## NP_001183950.1 – hydroxysteroid dehydrogenase-like protein 2, Sus scrofa

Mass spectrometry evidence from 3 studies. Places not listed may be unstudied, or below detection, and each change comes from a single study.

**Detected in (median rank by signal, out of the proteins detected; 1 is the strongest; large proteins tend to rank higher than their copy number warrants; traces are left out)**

heart — #270 of 1300 (2 studies, 210 to 340)
skeletal muscle (thigh) — #320 of 1700 (1 study)
skeletal muscle (upper arm) — #330 of 1600 (1 study)
skeletal muscle — #370 of 1400 (1 study)
muscle satellite cells — #1300 of 2700 (1 study)

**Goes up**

differentiated vs proliferating, DMD [satellite cells isolated from skeletal muscle of 3-day-old pigs and expanded in culture]: 1.6x (n=4)

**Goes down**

DMD exon 52 deletion vs wild type, younger than 1 week [skeletal muscle of domestic pigs]: 3.1x (n=4)